== Estrone sulfate ==

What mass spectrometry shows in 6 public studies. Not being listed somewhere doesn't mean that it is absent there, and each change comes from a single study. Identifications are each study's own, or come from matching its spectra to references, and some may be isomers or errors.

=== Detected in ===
• blood plasma (Homo sapiens) | 3 studies
• saliva (Homo sapiens) | 1 study
• blood serum (Macaca fascicularis) | 1 study
• hepatic portal vein serum (Macaca fascicularis) | 1 study
• liver (Mus musculus) | 1 study